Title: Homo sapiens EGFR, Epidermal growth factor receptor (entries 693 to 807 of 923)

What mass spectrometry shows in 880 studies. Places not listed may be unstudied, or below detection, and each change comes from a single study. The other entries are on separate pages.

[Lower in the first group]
covalent PIN1 inhibitor CL41 vs DMSO — cultured human cells — 1.5-fold (n=2)
covalent PIN1 inhibitor CL71 vs DMSO — cultured human cells — 1.6-fold (n=2)
5 µM FRB44 vs untreated — patient-derived GNS166 glioma stem cells cultured as adherent neural stem cell cultures — 1.6-fold (n=4)
5 µM FRB56 vs untreated — patient-derived GNS166 glioma stem cells cultured as adherent neural stem cell cultures — 2.1-fold (n=4)
UVA irradiation (24 h) vs unirradiated — human HaCaT keratinocyte cell line — 2.3-fold (n=5)
gefitinib-resistant HCC827/GR vs parental HCC827 — human HCC827 lung adenocarcinoma cells — 3.8-fold (n=3)
CSC-enriched spheroids in serum-free 3D culture vs adherent parental cells in serum-containing medium — human HCT116 colorectal cancer cells — 3.7-fold (n=3)
chronic heat stress 39 °C for 1 day vs 37 °C, wild type — human HEK293T cells — 1.7-fold (n=3)
MG132 vs DMSO in cysteine-free medium — human HEK293T cells — 1.9-fold (n=4)
HNF4A DNA-binding domain deletion vs wild type, at day 9 — hepatic progenitor cells (day 9 of differentiation) derived from human embryonic stem cells — quantified only in Day 9 WT (n=4)
HNF4A DNA-binding domain deletion vs wild type, at day 16 — immature hepatocytes (day 16 of differentiation) derived from human embryonic stem cells — 24-fold (n=4)
JMJD5 knockout vs wild type — human HepG2 cells — 1.7-fold (n=3)
monkeypox virus infection (24 h) vs mock infection (24 h) — human HFF-1 foreskin fibroblast cells — 2-fold (n=5)
vaccinia virus 8 h vs 18 h mock — human HFFF-TERT fibroblasts — 1.3-fold (n=3)
vaccinia virus 12 h vs 18 h mock — human HFFF-TERT fibroblasts — 1.4-fold (n=3)
vaccinia virus 18 h vs 18 h mock — human HFFF-TERT fibroblasts — 1.5-fold (n=3)
vaccinia virus infection (18 h) vs mock — human HFFF-TERT fibroblasts, cell-surface glycoprotein enrichment — 2.9-fold (n=2)
ionizing radiation-induced senescence vs proliferating cells — human hTERT RPE-1 retinal pigment epithelial cells — 2.9-fold (n=4)
DMAG-17 (3 days) vs untreated — proliferative early-passage human IMR90 lung fibroblasts — 2.4-fold (n=3)
day 1 vs day 0 of neuronal differentiation — H9 human embryonic stem cells differentiating into induced neurons by NGN2 induction — 1.7-fold (n=2)
day 2 vs day 0 of neuronal differentiation — H9 human embryonic stem cells differentiating into induced neurons by NGN2 induction — 1.6-fold (n=2)
day 4 vs day 0 of neuronal differentiation — H9 human embryonic stem cells differentiating into induced neurons by NGN2 induction — 1.7-fold (n=2)
day 6 vs day 0 of neuronal differentiation — H9 human embryonic stem cells differentiating into induced neurons by NGN2 induction — 1.3-fold (n=2)
iPSC 201B7 vs parental dermal fibroblasts — human induced pluripotent stem cells 201B7 vs human dermal fibroblasts HDF1388 in culture — 30-fold (n=3)
day 3 of neuronal differentiation vs undifferentiated iPSCs — human KOLF2.1J iPSCs differentiated into neurons in culture — 2.3-fold (n=5)
day 10 of neuronal differentiation vs undifferentiated iPSCs — human KOLF2.1J iPSCs differentiated into neurons in culture — 1.9-fold (n=5)
day 4 of differentiation vs day 0 iPSCs — human Ff-I01 iPSCs differentiated into hepatocyte-like cells in 2D culture — 1.4-fold (n=2)
day 7 of differentiation vs day 0 iPSCs — human Ff-I01 iPSCs differentiated into hepatocyte-like cells in 2D culture — 1.6-fold (n=3)
differentiation day 1 (24 h) vs proliferating myoblasts (day -1) — immortalized human KM155C25 skeletal muscle satellite cells — 1.4-fold (n=3)
differentiation day 2 (48 h) vs proliferating myoblasts (day -1) — immortalized human KM155C25 skeletal muscle satellite cells — 1.5-fold (n=3)
differentiation day 3 (72 h) vs proliferating myoblasts (day -1) — immortalized human KM155C25 skeletal muscle satellite cells — 1.6-fold (n=3)
differentiation day 4 (96 h) vs proliferating myoblasts (day -1) — immortalized human KM155C25 skeletal muscle satellite cells — 1.8-fold (n=3)
bicalutamide-resistant vs parental — human LNCaP prostate cancer cells grown as 3D organoids in matrix — 2.6-fold (n=4)
LNCaP prostate cancer cells vs benign RWPE-1 cells, both in MEM — human LNCaP prostate cancer cells vs human RWPE-1 benign prostate epithelial cells — 5.8-fold (n=3)
compound T (48 h) vs DMSO — human LNCaP cells — 1.6-fold (n=3)
large cell neuroendocrine carcinoma vs adenocarcinoma — early-stage non-small cell lung cancer tumours — 1.5-fold (n=10)
CASP3 shRNA vs scrambled shRNA, 3 days after transduction — human MDA-MB-231 breast cancer cells — 1.5-fold (n=2)
PMA (96 h) vs untreated — human MO3.13 oligodendroglial cell line — 3-fold (n=3)
PMA vs untreated — human MO3.13 oligodendroglial cell line — 3.4-fold (n=3)
IGF1 supplementation vs none, day 3 of differentiation — primary human myotubes differentiated in culture from skeletal muscle myoblasts in serum-free medium — 2.8-fold (n=4)
IGF1 supplementation vs none, day 5 of differentiation — primary human myotubes differentiated in culture from skeletal muscle myoblasts in serum-free medium — 3.4-fold (n=4)
IGF1 supplementation vs none, day 8 of differentiation — primary human myotubes differentiated in culture from skeletal muscle myoblasts in serum-free medium — 3.4-fold (n=4)
day 10 vs day 1 of differentiation, without IGF1 — primary human myotubes differentiated in culture from skeletal muscle myoblasts in serum-free medium — 3-fold (n=4)
day 10 vs day 1 of differentiation, with IGF1 — primary human myotubes differentiated in culture from skeletal muscle myoblasts in serum-free medium — 6-fold (n=4)
radioresistant OE33R vs parental radiosensitive OE33P — human OE33 oesophageal adenocarcinoma cells — 2.4-fold (n=4)
5 uM brequinar (7 days) vs DMSO — human PaTu-8902 pancreatic cancer cells — 1.4-fold (n=3)
5 uM brequinar (24 h) vs DMSO — human PaTu-8988T pancreatic cancer cells — 1.3-fold (n=3)
PC3 prostate cancer cells vs benign RWPE-1 cells, both in MEM — human PC3 prostate cancer cells vs human RWPE-1 benign prostate epithelial cells — 5.1-fold (n=3)
compound T (48 h) vs DMSO — human PC3 cells — 1.6-fold (n=3)
late-stage vs early-stage model — bioprinted 3D vascularized placenta barrier tissue models made from primary human trophoblasts and stroma cells — 1.9-fold (n=3)
castration-resistant VCaP-CR vs hormone-naive VCaP tumours — orthotopic tumours from human VCaP prostate cancer cells grown in the prostate of male nude mice — 2.2-fold (n=3)
palbociclib 6 days vs 2 days — human RPE1 cells arrested in G1 with palbociclib — 1.4-fold (n=3)
palbociclib alone (enlarged) vs palbociclib plus Torin1 for 6 days — human RPE1 cells arrested in G1 with palbociclib — 1.5-fold (n=3)
enlarged cells vs contact-inhibited cells, both in palbociclib for 6 days — human RPE1 cells arrested in G1 with palbociclib — 1.5-fold (n=3)
differentiated vs undifferentiated, wild type — human SH-SY5Y neuroblastoma cells — 4-fold (n=3)
ST8Sia2 siRNA silencing vs transfection reagent alone, both infected with T. cruzi — human SH-SY5Y neuroblastoma cells infected with Trypanosoma cruzi — 2.2-fold (n=3)
differentiation for 10 days vs undifferentiated, wild type — human SH-SY5Y neuroblastoma cells — 5-fold (n=3)
SW620 vs SW480 cells — human SW620 colorectal adenocarcinoma cells vs human SW480 colorectal adenocarcinoma cells — 1.6-fold (n=3)
temozolomide for 6 days vs untreated — human U251 glioblastoma cells under continuous temozolomide treatment — 1.8-fold (n=5)

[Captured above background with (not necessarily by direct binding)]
mycBirA*-Rab11a vs mycBirA* alone — streptavidin pull-downs from human A2780 ovarian cancer cells expressing mycBirA* — 11-fold (n=4)
mycBirA*-Rab25 vs mycBirA* alone — streptavidin pull-downs from human A2780 ovarian cancer cells expressing mycBirA* — 7.3-fold (n=4)
HA-ATL3 pull-down vs HA tag alone, mock-infected — anti-HA pull-downs from human A549 cells constitutively expressing HA-tagged proteins — 8.2-fold (n=4)
HA-calnexin pull-down vs HA tag alone, mock-infected — anti-HA pull-downs from human A549 cells constitutively expressing HA-tagged proteins — 21000-fold (n=4)
HA-SARS-CoV-2 ORF3 pull-down vs control pull-down — anti-HA pull-downs from human A549 cells expressing HA-tagged viral proteins — 4.4-fold (n=4)
wild-type KRAS PhastID pull-down vs no-bait control — PhastID proximity-labeling streptavidin pull-downs from human A549 cells — 100-fold (n=3)
KRAS G12C PhastID pull-down vs no-bait control — PhastID proximity-labeling streptavidin pull-downs from human A549 cells — 120-fold (n=3)
KRAS G12D PhastID pull-down vs no-bait control — PhastID proximity-labeling streptavidin pull-downs from human A549 cells — 70-fold (n=3)
KRAS G12V PhastID pull-down vs no-bait control — PhastID proximity-labeling streptavidin pull-downs from human A549 cells — 49-fold (n=3)
CD9-TurboID vs cytosolic TurboID, 30 min biotin — streptavidin pull-downs of biotinylated proteins from CD9-knockout human A549 lung epithelial cells — 17-fold (n=3)
CD9-TurboID vs cytosolic TurboID, 60 min biotin — streptavidin pull-downs of biotinylated proteins from CD9-knockout human A549 lung epithelial cells — 25-fold (n=3)
CD9-TurboID vs cytosolic TurboID, 240 min biotin — streptavidin pull-downs of biotinylated proteins from CD9-knockout human A549 lung epithelial cells — 24-fold (n=3)
biotin-labelled surface pull-down vs no-biotin control — surface-biotinylated proteins from immortalized human astrocyte cell line — quantified only in Astro biotin (n=3)
anti-PD-L1 proximity biotinylation pull-down vs IgG1 isotype control — streptavidin pull-downs of surface proximity-biotinylated proteins from human BLM melanoma cells — 3-fold (n=3)
cetuximab (EGFR) pull-down vs mouse IgG, CL68 cells — immunoprecipitates from human CL68 lung adenocarcinoma cells (EGFR Del19/T790M) — 16-fold (n=3)
biotin vs no biotin in MyrPalm-BirA* cells — streptavidin pull-downs from human cells expressing MyrPalm-BirA* — quantified only in MyrPalm plus biotin (n=4)
MyrPalm-BirA* with biotin vs non-targeted BirA* — streptavidin pull-downs from human cells expressing MyrPalm-BirA* vs streptavidin pull-downs from human cells expressing BirA* — quantified only in MyrPalm plus biotin (n=3)
biotin vs no biotin in MyrPalm-BirA* cells — streptavidin pull-downs from sucrose-gradient fractions of human cells expressing MyrPalm-BirA* — quantified only in MyrPalm plus biotin (n=3)
MyrPalm-BirA* with biotin vs non-targeted BirA* — streptavidin pull-downs from sucrose-gradient fractions of human cells expressing MyrPalm-BirA* vs streptavidin pull-downs from sucrose-gradient fractions of human cells expressing BirA* — quantified only in MyrPalm plus biotin (n=2)
2E7 antibody pull-down vs control IgG pull-down, both with in situ crosslinking — antibody pull-downs from live cultured human cells — quantified only in 2E7 crosslinked (n=2)
V5-MOSPD2 pull-down vs untagged control pull-down — anti-V5 nanobody pull-downs from Toxoplasma gondii ME49-infected human foreskin fibroblasts — quantified only in V5-MOSPD2 bait (n=2)
AXL-BirA* with doxycycline and biotin vs biotin only — NeutrAvidin pull-downs from human H1299 cells carrying doxycycline-inducible AXL-BirA*-FLAG — 11-fold (n=3)
AXL-BirA* with doxycycline and biotin vs doxycycline only — NeutrAvidin pull-downs from human H1299 cells carrying doxycycline-inducible AXL-BirA*-FLAG — quantified only in AXL BioID (n=3)
FLAG-ACAD11 pull-down vs empty vector control pull-down — anti-FLAG pull-downs from human HEK293 cells — 17-fold (n=5)
Kir2.1 wild-type BioID vs transmembrane control BioID — BirA*-FLAG bait BioID streptavidin pull-downs from human Flp-In T-REx 293 cells — 13-fold (n=3)
Kir2.1 Δ314-315 mutant BioID vs transmembrane control BioID — BirA*-FLAG bait BioID streptavidin pull-downs from human Flp-In T-REx 293 cells — 5.8-fold (n=3)
EPHB6-BirA*-FLAG pull-down vs YFP-BirA*-FLAG control — streptavidin pull-downs from human Flp-In T-REx HEK293 cells expressing BirA* fusion proteins, treated with tetracycline and biotin — quantified only in EPHB6 bait (n=3)
LYN-miniTurbo pull-down vs GFP-miniTurbo, both DMSO — streptavidin pull-downs of miniTurbo proximity labelling in human Flp-In T-REx 293 cells — 6.1-fold (n=3)
biotinylated glycoproteins vs non-biotinylated background, parental cells — cell surface of human 293T cells — 120-fold (n=4)
biotinylated glycoproteins vs non-biotinylated background, TECPR2 mutant cells — cell surface of human 293T cells — 280-fold (n=4)
miniTurbo-CSNK1G1 (30 min biotin) vs miniTurbo-V5 alone (60 min biotin) — streptavidin pull-downs from human HEK293T cells — quantified only in CK1γ1 bait (n=3)
miniTurbo-CSNK1G3 (30 min biotin) vs miniTurbo-V5 alone (60 min biotin) — streptavidin pull-downs from human HEK293T cells — quantified only in CK1γ3 bait (n=3)
SFB-FAM134B pull-down vs SFB-empty pull-down, both with non-targeting siRNA — pull-downs of SFB-tagged proteins from human HEK293T cells — 2.5-fold (n=3)
TurboID-TMEM120A vs TurboID-NES — streptavidin pull-downs from ER membrane fractions of human HEK293T cells treated with oleic acid — 4.3-fold (n=3)
EPHA2-BirA*-FLAG BioID vs YFP-BirA*-FLAG control — streptavidin pull-downs from human HEK293 T-REx cells expressing BirA*-FLAG fusions, induced with tetracycline and treated with biotin — 43-fold (n=3)
split BirA* at lipid droplet-mitochondria contacts vs untransduced cells — streptavidin pull-downs from human HepG2 cells — 13-fold (n=4)
FLAG-EGFR pull-down vs empty vector — anti-FLAG pull-downs from human HKE3 colorectal cells (low mutant KRAS G13D) — 12-fold (n=5)
BirA-alpha-catenin pull-down vs BirA empty vector — streptavidin pull-downs from human HLF hepatocellular carcinoma cells expressing doxycycline-induced BirA-tagged proteins — 5.1-fold (n=3)
Flag-UBL3 pull-down vs Flag empty vector — anti-FLAG pull-downs from human MDA-MB-231 cells — 5.8-fold (n=3)
Flag-UBL3 pull-down vs Flag-UBL3 C113/114A mutant pull-down — anti-FLAG pull-downs from human MDA-MB-231 cells — 5.4-fold (n=3)
TYK2-TurboID vs TurboID-GFP-NES, no IFN-α2 — streptavidin pull-downs of biotinylated proteins from human MRC-5/hTERT lung fibroblasts expressing TurboID fusions — 3.2-fold (n=3)
TYK2-TurboID vs TurboID-GFP-NES, both with IFN-α2 for 20 min — streptavidin pull-downs of biotinylated proteins from human MRC-5/hTERT lung fibroblasts expressing TurboID fusions — 4.2-fold (n=3)
TYK2-TurboID vs TurboID-GFP-NES, both with IFN-α2 for 120 min — streptavidin pull-downs of biotinylated proteins from human MRC-5/hTERT lung fibroblasts expressing TurboID fusions — 3.4-fold (n=3)
biotin-labelled surface pull-down vs no-biotin control — surface-biotinylated proteins from human NCH82 glioblastoma cells — quantified only in NCH82 biotin (n=3)
Ac4GalNAz-labelled pull-down vs vehicle (DMSO) pull-down — streptavidin pull-downs of newly synthesized extracellular matrix proteins from human NCI-H358 lung carcinoma cells grown in decellularized rat lung scaffolds — 5.9-fold (n=3)
V5-CT45 pull-down vs V5 alone — anti-V5 pull-downs from human OVCAR5 ovarian cancer cells — 3.2-fold (n=3)
BirA*-KRasG12V pull-down vs BirA* alone, cells on plastic dishes — streptavidin pull-downs from a human pancreatic cell line (KP4, Suit-2 or h6c7) expressing BirA* constructs — 13-fold (n=3)
surface-biotinylated capture vs control capture, hypoxia — streptavidin pull-downs from patient-derived glioblastoma culture U3017MG — 12-fold (n=3)
endocytosed biotinylated capture vs control capture, hypoxia — streptavidin pull-downs from patient-derived glioblastoma culture U3017MG — 16-fold (n=3)
cetuximab (EGFR) pull-down vs mouse IgG, PC9 cells — immunoprecipitates from human PC9 lung adenocarcinoma cells (EGFR Del19) — 25-fold (n=3)
basolateral biotinylated pull-down vs non-biotinylated background — NeutrAvidin pull-downs from polarized human T84 cell monolayers on transwell inserts — 6.2-fold (n=4)
biotin-labelled surface pull-down vs no-biotin control — surface-biotinylated proteins from human U-87 MG glioblastoma cells — quantified only in U87 biotin (n=3)
surface-biotinylated capture vs control capture, normoxia — streptavidin pull-downs from human U87MG glioma cells — 14-fold (n=3)
surface-biotinylated capture vs control capture, hypoxia — streptavidin pull-downs from human U87MG glioma cells — 6.2-fold (n=3)
endocytosed biotinylated capture vs control capture, normoxia — streptavidin pull-downs from human U87MG glioma cells — 11-fold (n=3)
endocytosed biotinylated capture vs control capture, hypoxia — streptavidin pull-downs from human U87MG glioma cells — 6.8-fold (n=3)